## Saccharomyces cerevisiae SKP1 (Suppressor of kinetochore protein 1)

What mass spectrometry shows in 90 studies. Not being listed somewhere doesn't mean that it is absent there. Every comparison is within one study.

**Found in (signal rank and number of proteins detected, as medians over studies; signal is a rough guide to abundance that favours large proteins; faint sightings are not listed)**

colonies  rank 540 of 2500 (1 study)
meiotic cells  rank 620 of 2600 (1 study)
cultured cells  rank 780 of 3000 (79 studies, middle half 570 to 1000)

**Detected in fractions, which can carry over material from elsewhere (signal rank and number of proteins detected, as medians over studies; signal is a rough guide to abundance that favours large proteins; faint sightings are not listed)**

cultured cells, mitochondria  rank 570 of 3000 (1 study)
cultured cells, nucleus  rank 660 of 3400 (1 study)
cultured cells, 78,000 g pellet  rank 610 of 2800 (1 study)
cultured cells, 24,000 g pellet  rank 740 of 3400 (1 study)
cultured cells, cytosol  rank 690 of 2600 (1 study)
cultured cells, soluble fraction  rank 760 of 2700 (1 study)
cultured cells, 12,000 g pellet  rank 900 of 3600 (1 study)
cultured cells, crude membranes  rank 900 of 3500 (1 study)

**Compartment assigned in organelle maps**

cytosol  yeast cells

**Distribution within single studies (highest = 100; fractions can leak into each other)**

fractions of cultured cells: whole 100, crude membranes 61, ER membranes, Rtn1 immunoisolation 27, carbonate-washed membranes 14
fractions of cultured cells: 50 kDa filter retentate 100, 30 kDa filter retentate 90, 100 kDa filter retentate 47

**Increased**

UPF3 deletion vs wild type [Saccharomyces cerevisiae cells]: 3.8x (n=4)
prior heat shock vs no heat shock, 1 h glucose starvation [haploid Saccharomyces cerevisiae cells grown in SCD medium]: 1.7x (n=4)
prior heat shock vs no heat shock, 20 h glucose starvation [haploid Saccharomyces cerevisiae cells grown in SCD medium]: 1.6x (n=4)

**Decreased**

nitrogen limitation (C/N 30) vs carbon limitation [Saccharomyces cerevisiae chemostat cultures at dilution rate 0.2 per hour]: 1.4x (n=2)
nitrogen limitation (C/N 50) vs carbon limitation [Saccharomyces cerevisiae chemostat cultures at dilution rate 0.2 per hour]: 1.6x (n=2)

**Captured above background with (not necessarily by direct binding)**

GFP-Sgt1 pull-down vs GFP alone, at 30 °C [anti-GFP pull-downs from Saccharomyces cerevisiae cells expressing GFP or GFP-Sgt1]: 5.5x (n=4)
GFP-Sgt1 pull-down vs GFP alone, after heat shock at 42 °C for 30 min [anti-GFP pull-downs from Saccharomyces cerevisiae cells expressing GFP or GFP-Sgt1]: 8x (n=4)
GFP-Psf2 pull-down vs untagged control, S phase [anti-GFP pull-downs from Saccharomyces cerevisiae cells]: 100x (n=3)
GFP-Psf2 pull-down vs untagged control, hydroxyurea-arrested S phase [anti-GFP pull-downs from Saccharomyces cerevisiae cells]: 63x (n=3)
His-Hsc82 pull-down vs untagged strain pull-down [cobalt-affinity pull-downs from UV-irradiated Saccharomyces cerevisiae W303 cells]: 2.1x (n=3)

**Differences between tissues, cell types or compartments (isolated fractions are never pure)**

Elo3-isolated ER membranes vs whole cell lysate [Saccharomyces cerevisiae cells expressing Elo3 bait grown in SCD complete medium]: 4x lower (n=3)
Rtn1-isolated ER membranes vs whole cell lysate [Saccharomyces cerevisiae cells expressing Rtn1 bait grown in SCD complete medium]: 3.1x lower (n=3)

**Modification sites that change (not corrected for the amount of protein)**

S45 and/or S51 phosphorylation (P52286): nitrogen starvation vs exponential growth, wild type [Saccharomyces cerevisiae wild-type cells grown in synthetic dextrose complete medium]: 5.3x lower (n=6)